Title: Protein content of extracellular vesicles released by human MDA-MB-231 breast cancer cells [1-419 of 838]

Extracellular vesicles were enriched from the culture medium of MDA-MB-231, a triple-negative human breast cancer cell line, and their proteins were identified and quantified by label-free mass spectrometry. These vesicles were studied for the DNA they carry and for how that DNA might prime anti-tumour immunity. These cells were the unmodified control for a comparison with cells lacking APAF1, the apoptosome scaffold that activates caspase-9.

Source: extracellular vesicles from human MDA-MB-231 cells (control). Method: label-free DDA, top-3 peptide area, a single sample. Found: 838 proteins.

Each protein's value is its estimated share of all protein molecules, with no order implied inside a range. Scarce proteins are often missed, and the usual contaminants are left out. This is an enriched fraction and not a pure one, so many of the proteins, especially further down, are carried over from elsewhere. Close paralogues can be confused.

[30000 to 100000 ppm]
  ACTB
  ACTG1
  H2AC20
  H2AC4
  H2BC11
  H2BC12

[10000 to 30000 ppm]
  ACTA2
  EDIL3
  EEF1A1
  GSN
  H2AC21
  H2AX
  H2AZ1
  H3C1
  H3C15
  H4C1
  LGALS3BP
  POTEE
  POTEJ
  UBC
  UGP2

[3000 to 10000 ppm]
  AKR1C2
  ANXA2
  CD9
  EEF1A2
  ENO1
  ENO3
  F10
  FBLN1
  FN1
  FTH1
  GAPDH
  H3-7
  HSP90AA1
  HSP90AB1
  HSPA1A
  HSPA2
  HSPA5
  HSPA8
  ITGB1
  MFGE8
  PFN1
  PKM
  SDCBP
  THBS1
  TUBA1C
  TUBA4A
  TUBB
  TUBB2A
  TUBB4A
  TUBB4B
  TUBB6

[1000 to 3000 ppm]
  ACO1
  AHCYL1
  AKR1B1
  AKR1B10
  ALDH1L1
  ALDH9A1
  ALDOA
  ANXA1
  ANXA5
  ANXA6
  ASS1
  ATP1A1
  ATP1B3
  B2M
  B4GAT1
  BANF1
  CALM1
  CD81
  CDC42
  CFL2
  CLIC1
  CLTC
  COL6A1
  COL6A2
  EEF2
  EHD1
  EHD3
  EZR
  F3
  FLNA
  GALK1
  GDI2
  GNAI2
  GNAI3
  GNB1
  GNB2
  GNB4
  GPX3
  H1-2
  HLA-A
  HLA-B
  HSP90AB4P
  HSP90B1
  HSPG2
  ITGA3
  ITM2C
  LDHA
  LDHB
  MACROH2A1
  MSN
  MVP
  MYH9
  NT5E
  PGAM1
  PGD
  PGK1
  PPIA
  PRSS23
  PYGB
  PYGL
  RAB10
  RAB1A
  RAB1B
  RAB35
  RAB6A
  RAB8A
  RAB8B
  RAN
  RAP1A
  RAP1B
  RDX
  RHOA
  RHOC
  S100A4
  SFN
  SLC3A2
  SULT1E1
  TFRC
  THBS2
  THBS3
  TLN1
  TPI1
  TXN
  WDR1
  YWHAB
  YWHAE
  YWHAG
  YWHAH
  YWHAQ
  YWHAZ

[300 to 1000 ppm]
  ACLY
  ACTN1
  ACTN4
  ACTR3
  ADH5
  ADK
  AKR1A1
  ALDH1A1
  ALDOC
  ARF1
  ARHGDIA
  ASL
  ATIC
  ATP1A2
  BASP1
  BLVRB
  BSG
  CALR
  CAP1
  CAPZA1
  CBR1
  CCN1
  CCN2
  CCT2
  CD151
  CD44
  CD59
  CD63
  CHMP1B
  CKB
  CKM
  CLIC4
  CNDP2
  COL5A1
  COLEC10
  CORO1A
  CORO1C
  CTSD
  DMBT1
  DSTN
  DYNC1H1
  EEF1G
  EHD2
  EIF4A1
  EIF4A2
  EIF4A3
  EIF5A
  EML2
  EPHA2
  EXT1
  EXT2
  FASN
  FAT1
  FERMT3
  FLNB
  FLNC
  FLOT1
  FLOT2
  GALM
  GANAB
  GNA13
  GNAS
  GNG12
  GNG5
  GPI
  GSTA1
  GSTM2
  GSTP1
  HLA-C
  HSPA13
  HTRA1
  ILK
  IQGAP1
  ITGA6
  ITGB3
  ITGB4
  ITM2B
  KRAS
  LGALS1
  LIMS1
  LRP1
  MARCKS
  MAT1A
  MDH1
  MIF
  MST1
  MT2A
  MTHFD1
  MYH10
  MYL6
  MYO1C
  NBEAL2
  NID1
  NRAS
  P4HA1
  PABPC1
  PABPC4
  PDCD6IP
  PDIA3
  PEBP1
  PEPD
  PGM1
  PHGDH
  POSTN
  PPP2R1A
  PRDX1
  PRDX2
  PSAT1
  PTGES3
  PYGM
  RAB11B
  RAB13
  RAB14
  RAB5C
  RAB7A
  RAC1
  RELN
  RHOB
  RPL23
  RPLP2
  RPS8
  RPSA
  RRM1
  S100A10
  S100A11
  S100A6
  SERPINE1
  SERPINH1
  SHMT1
  SLC16A3
  SLC2A1
  SLC7A5
  SPON2
  SQSTM1
  STOM
  SULT1C4
  TAGLN2
  TIMP3
  TM9SF2
  TMSB4X
  TPT1
  TSPAN14
  TSPAN4
  UBA1
  UGDH
  VAMP3
  VIM
  XRCC6

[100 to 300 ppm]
  ACTR2
  ADAM10
  ADGRE5
  AHNAK
  AKR7A3
  ALCAM
  ALDH8A1
  ANGPTL3
  ANXA11
  ARF4
  ARRDC1
  ATP1B1
  ATP2B1
  ATP2B4
  ATP6V1B2
  BPGM
  C1R
  CARHSP1
  CAT
  CAV1
  CCT3
  CCT4
  CCT5
  CCT6A
  CCT7
  CCT8
  CHMP4B
  CLTA
  CLU
  CNP
  CTSL1
  CTSV
  DKFZp686J1372
  DNAJA1
  DPP3
  DPYSL2
  DYNLL1
  EEF1B2
  EIF6
  EPHX2
  F8
  FAM20C
  FAT4
  FDPS
  FGL1
  FKBP4
  FSCN1
  G6PD
  GALNT7
  GFPT1
  GLOD4
  GSTM3
  GSTZ1
  HINT1
  HMGCS1
  HPD
  IFITM3
  IST1
  KPNB1
  LAMC1
  LASP1
  LOXL2
  LPL
  MAN1A1
  MAP1LC3B
  MAPK1
  MAPK3
  MAPRE2
  MASP1
  MAT2A
  MEP1A
  MGAT2
  MTPN
  MYOF
  NANS
  NAP1L1
  NCAM1
  NIBAN2
  NME1-NME2
  NRP1
  NUTF2
  OLA1
  PARVB
  PCBP1
  PCBP2
  PDGFRB
  PFKL
  PFKM
  PFKP
  PLAT
  PODXL
  PPP1CA
  PPP1CB
  PPP1CC
  PPP2CB
  PRKACB
  PRKAR1A
  PSMA5
  PSMB1
  PSMC1
  PSMC2
  PSMC3
  PSMC5
  PSMC6
  PSMD12
  PSMD2
  PSMD5
  PXDN
  PYCRL
  RAB5A
  RAB5B
  RHOG
  RPL11
  RPL7A
  RPS2
  RPS7
  SEPT2
  SEPT7
  SLC44A1
  SRI
  TBC1D8B
  TGFBI
  TGM2
  UXS1
  VASP
  VCL
  VPS28
  XPNPEP1
  XRCC5

Histones H2A, H2B, H3 and H4 are prominent alongside actins, tubulins and glycolytic enzymes, in line with vesicles that carry chromatin. Vesicle-associated proteins such as EDIL3, lactadherin, galectin-3-binding protein, syntenin-1, CD9 and integrin beta-1 are well represented. Several POTE family entries probably reflect actin-like peptides that they share with cytoplasmic actin rather than genuine POTE protein. Values are relative shares of the total signal, not absolute amounts.